== DERPC (Decreased expression in renal and prostate cancer protein) in Homo sapiens (entries 1 to 164 of 329) ==

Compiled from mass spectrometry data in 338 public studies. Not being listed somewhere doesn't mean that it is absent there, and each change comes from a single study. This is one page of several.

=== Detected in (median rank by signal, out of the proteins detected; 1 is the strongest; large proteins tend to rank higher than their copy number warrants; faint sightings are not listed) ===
* iPSC-derived midbrain progenitor cells [rank 120 of 6700 (1 study)]
* kidney organoids [rank 440 of 3500 (1 study)]
* Burkitt lymphoma tumor [rank 630 of 4900 (1 study)]
* melanoma [rank 900 of 7300 (3 studies, 600 to 4900)]
* OECM-1 cells [rank 920 of 6700 (1 study)]
* LGG275 astrocytoma cells [rank 850 of 5300 (1 study)]
* MFM223 and MDA-MB-231 cells [rank 1100 of 6900 (1 study)]
* head and neck squamous cell carcinoma tumor [rank 1400 of 9200 (1 study)]
* OCI-AML2 cells [rank 1100 of 4400 (1 study)]
* lung adenocarcinoma cells [rank 1500 of 7100 (2 studies, 1300 to 1800)]
* OPM-2 cells [rank 1600 of 8100 (1 study)]
* 22Rv1 cells [rank 1500 of 5400 (6 studies, 670 to 4400)]
* HEK293 Flp-In cells [rank 1900 of 8400 (1 study)]
* Merkel cell carcinoma xenograft tumor (Homo sapiens with Mus musculus) [rank 2300 of 11000 (1 study)]
* A375R cells [rank 1700 of 5600 (1 study)]
* LP-1 cells [rank 2100 of 8100 (1 study)]
* intrahepatic cholangiocarcinoma cell lines [rank 1200 of 2700 (1 study)]
* kidney tubules [rank 1700 of 5000 (1 study)]
* Flp-In 293 cells [rank 2100 of 7700 (1 study)]
* Jurkat cells [rank 2000 of 6800 (11 studies, middle half 1900 to 2800)]
* MD55A3 cells [rank 2200 of 7700 (1 study)]
* MM.1S cells [rank 2100 of 6900 (4 studies, 1900 to 5300)]
* low-density neutrophils [rank 1500 of 3200 (1 study)]
* medulloblastoma [rank 2300 of 8200 (1 study)]
* medulloblastoma tumor [rank 2400 of 8300 (1 study)]
* VL-17A cells [rank 2000 of 6100 (1 study)]
* intestine [rank 1300 of 2600 (1 study)]
* HEK293T cells [rank 2400 of 8000 (8 studies, middle half 1700 to 3100)]
* HEL cells [rank 2000 of 5500 (1 study)]
* brain organoids (Homo sapiens with Oropouche virus) [rank 2000 of 5200 (1 study)]
* OE33 cells [rank 2000 of 5500 (1 study)]
* H460 cells [rank 2300 of 6500 (1 study)]
* LNCaP cells [rank 2300 of 6600 (3 studies, 1900 to 4100)]
* aortic smooth muscle cells [rank 2000 of 5300 (1 study)]
* HMy2.C1R cells [rank 2500 of 7700 (1 study)]
* brain endothelial cells [rank 2600 of 8500 (1 study)]
* aortic endothelial cells [rank 2700 of 8600 (1 study)]
* MCF10A cells [rank 2500 of 7300 (4 studies, 2200 to 3600)]
* THP-1 cells [rank 2100 of 5100 (9 studies, middle half 1800 to 2700)]
* HUVEC [rank 2800 of 8900 (2 studies, 2600 to 3100)]
* kidney endothelial cells [rank 2800 of 8500 (1 study)]
* pancreatic cancer cell lines [rank 1800 of 3500 (1 study)]
* NCI-H660 cells [rank 3000 of 9500 (1 study)]
* liver endothelial cells [rank 2800 of 8400 (1 study)]
* germinal vesicle oocytes [rank 2400 of 6000 (1 study)]
* prostate cancer cells [rank 2800 of 8400 (2 studies, 2700 to 2900)]
* cardiac endothelial cells [rank 2900 of 8400 (1 study)]
* melanoma tumor [rank 1600 of 2700 (1 study)]
* EA.hy926 cells [rank 2800 of 7900 (2 studies, 2200 to 3400)]
* LS180 cells [rank 3300 of 11000 (1 study)]
* OCI-Ly1 cells [rank 2800 of 7900 (1 study)]
* cultured cancer cells [rank 2900 of 8300 (1 study)]
* lung endothelial cells [rank 3000 of 8500 (1 study)]
* SCC13 cells [rank 2100 of 4400 (1 study)]
* iPSC-derived cardiomyocytes [rank 3400 of 11000 (1 study)]
* AMO-1 cells [rank 2400 of 5300 (1 study)]
* prostate tumor orthograft (Homo sapiens with Mus musculus) [rank 1700 of 2700 (1 study)]
* T47D cells [rank 2500 of 5900 (1 study)]
* A2780 cells [rank 2900 of 7600 (2 studies, 2400 to 3300)]
* K562 cells [rank 2600 of 6100 (14 studies, middle half 2000 to 3400)]
* CD8+ CAR-T cells [rank 2700 of 6400 (1 study)]
* regulatory T cells [rank 1900 of 3100 (1 study)]
* CD4+CCR6+ T cells [rank 2400 of 5000 (1 study)]
* blood neutrophils [rank 2200 of 4000 (6 studies, 1600 to 2800)]
* IMR-90 cells [rank 2900 of 7500 (1 study)]
* spleen [rank 1900 of 3200 (1 study)]
* bronchial epithelial cells (Homo sapiens with Severe acute respiratory syndrome coronavirus 2) [rank 2500 of 5400 (1 study)]
* chronic lymphocytic leukemia cells [rank 2200 of 4000 (2 studies, 1900 to 2500)]
* HBEC3-KT cells [rank 2400 of 4600 (1 study)]
* bronchial epithelial cells [rank 2600 of 5500 (1 study)]
* blood outgrowth endothelial cells [rank 3200 of 8300 (1 study)]
* conventional CD4+ T cells [rank 1900 of 3000 (1 study)]
* stem cell-derived islets [rank 2400 of 4700 (1 study)]
* Panc-1 cells [rank 3000 of 7200 (4 studies, 2300 to 3400)]
* MCF-7 cells [rank 3100 of 7400 (7 studies, 1100 to 5500)]
* Kasumi-1 cells [rank 2400 of 4500 (3 studies, 790 to 4000)]
* AML cells [rank 2700 of 5700 (2 studies, 2400 to 3000)]
* PC-3 cells [rank 3100 of 7600 (3 studies, 2700 to 3100)]
* DLD-1 cells [rank 3500 of 8900 (3 studies, 2500 to 5400)]
* pancreatic cancer cells [rank 3100 of 7000 (2 studies, 2900 to 3300)]
* colorectal adenoma [rank 2700 of 5200 (2 studies, 2300 to 3100)]
* HK-2 cells (Homo sapiens with Severe acute respiratory syndrome coronavirus 2) [rank 2500 of 4300 (1 study)]
* MV4-11 cells [rank 3400 of 8400 (2 studies, 2700 to 4100)]
* honeycomb cyst airway [rank 2200 of 3500 (1 study)]
* bronchial epithelial cells (Homo sapiens with Severe acute respiratory syndrome-related coronavirus) [rank 2800 of 5400 (1 study)]
* trophectoderm-like cells [rank 3500 of 8600 (1 study)]
* A375 cells [rank 3400 of 8000 (5 studies, 890 to 6100)]
* HT-29 cells [rank 3300 of 7500 (3 studies, 2500 to 4100)]
* BT-474 cells [rank 3400 of 8000 (2 studies, 3000 to 3800)]
* neutrophils [rank 2400 of 3900 (2 studies, 1700 to 3100)]
* T cells [rank 2800 of 5300 (2 studies, 2600 to 3000)]
* cultured breast cell line [rank 3200 of 6900 (1 study)]
* SU.86.86 cells [rank 3500 of 7900 (1 study)]
* BE(2)-C cells [rank 3300 of 7400 (1 study)]
* pancreatic islets [rank 3200 of 6900 (1 study)]
* blastocyst [rank 3000 of 5800 (1 study)]
* liver sinusoidal endothelial cells [rank 3200 of 6800 (1 study)]
* U2OS cells [rank 3700 of 8700 (3 studies, 2400 to 4300)]
* low-grade serous ovarian carcinoma cell lines [rank 2900 of 5500 (1 study)]
* HaCaT cells [rank 3800 of 9000 (2 studies, 3400 to 4200)]
* colon organoids [rank 3500 of 7500 (1 study)]
* HUVEC-CS cells [rank 3100 of 5900 (1 study)]
* exocrine pancreas [rank 3300 of 6700 (1 study)]
* pancreas [rank 3200 of 6300 (2 studies, 2500 to 3900)]
* memory T cells [rank 3000 of 5500 (1 study)]
* Caco-2 cells [rank 3200 of 6300 (2 studies, 1700 to 4700)]
* Capan-2 cells [rank 2900 of 4900 (1 study)]
* SK-N-BE(2) cells [rank 3600 of 7600 (1 study)]
* rectal cancer [rank 2600 of 4000 (1 study)]
* 2-cell embryo [rank 3200 of 6100 (1 study)]
* DU145 cells [rank 3300 of 6200 (2 studies, 3000 to 3500)]
* THP-1 macrophages [rank 3100 of 5500 (5 studies, 2100 to 3700)]
* HL-60 cells [rank 3100 of 5400 (3 studies, 2600 to 3300)]
* iPSC-derived macrophages [rank 3100 of 5300 (1 study)]
* keratinocytes [rank 2700 of 4100 (2 studies, 2500 to 2900)]
* granulosa cells [rank 3200 of 5700 (1 study)]
* anterior lens capsule [rank 3200 of 5500 (1 study)]
* luminal progenitor cells [rank 3300 of 5800 (1 study)]
* A431 cells [rank 3800 of 7900 (1 study)]
* hESC-derived organoids [rank 3600 of 7200 (1 study)]
* LUHMES cells [rank 3000 of 4700 (2 studies, 2400 to 3500)]
* AC16 cells [rank 3500 of 6500 (2 studies, 3000 to 3900)]
* NCI-H2030 cells [rank 3400 of 6200 (1 study)]
* MIA PaCa-2 cells [rank 3500 of 6400 (2 studies, 3300 to 3700)]
* lymphoma cell lines [rank 4200 of 9100 (1 study)]
* VCaP cells [rank 3500 of 6300 (2 studies, 3400 to 3500)]
* 293T cells (Homo sapiens with Severe acute respiratory syndrome coronavirus 2) [rank 3900 of 7600 (1 study)]
* A549 cells [rank 3900 of 7700 (6 studies, 2800 to 5500)]
* enteroids [rank 3500 of 6300 (1 study)]
* dermal fibroblasts [rank 3100 of 4900 (2 studies, 2300 to 3900)]
* BLM cells [rank 3900 of 7700 (1 study)]
* peripheral blood mononuclear cells [rank 3400 of 5500 (2 studies, 2600 to 4100)]
* U937 cells [rank 3800 of 7300 (1 study)]
* MDA-MB-468 cells [rank 4700 of 11000 (1 study)]
* iPSC-derived dopaminergic neurons [rank 4300 of 8800 (1 study)]
* MOLT-4 cells [rank 3600 of 6100 (1 study)]
* HCT116 cells [rank 4100 of 7900 (6 studies, 1800 to 4300)]
* leukemic stem/progenitor cells [rank 4100 of 7800 (1 study)]
* 293T cells [rank 4000 of 7600 (1 study)]
* neural stem cells [rank 4200 of 8400 (2 studies, 3900 to 4500)]
* iPSC-derived cardiomyocyte differentiation culture [rank 3000 of 4400 (1 study)]
* naive T cells [rank 3400 of 5400 (1 study)]
* colorectal tumor [rank 4600 of 10000 (1 study)]
* SK-MEL-2 cells [rank 3800 of 6600 (1 study)]
* HAP1 cells [rank 4000 of 7100 (9 studies, middle half 2900 to 4500)]
* DAOY cells [rank 3900 of 7000 (1 study)]
* induced pluripotent stem cells [rank 4200 of 7800 (7 studies, 470 to 5000)]
* giant cell tumor of bone cells [rank 4000 of 7000 (1 study)]
* HEK293 cells [rank 4000 of 7100 (12 studies, middle half 2600 to 4300)]
* urothelial cells (Homo sapiens with BK polyomavirus) [rank 4100 of 7500 (1 study)]
* EGI-1 cells [rank 3700 of 5800 (1 study)]
* MDA-MB-231 cells [rank 3800 of 6300 (8 studies, middle half 3100 to 4500)]
* BT-20 cells [rank 4300 of 8100 (1 study)]
* urothelial cells [rank 4200 of 7500 (1 study)]
* Huh7 cells (Homo sapiens with Severe acute respiratory syndrome coronavirus 2) [rank 4200 of 7600 (1 study)]
* MelJuSo cells [rank 4000 of 6700 (1 study)]
* Ramos cells [rank 4000 of 6600 (1 study)]
* SK-MEL-147 cells [rank 4400 of 8000 (1 study)]
* intestinal organoid monolayers [rank 3900 of 6300 (1 study)]
* lung [rank 4900 of 9800 (2 studies, 4700 to 5100)]
* colon goblet cells [rank 4100 of 6800 (1 study)]
* SH-SY5Y cells [rank 4300 of 7300 (8 studies, middle half 3300 to 4600)]
* OVCAR-8 cells [rank 3900 of 6000 (1 study)]
* intestinal organoid monolayers (Homo sapiens with microbial community) [rank 4000 of 6300 (1 study)]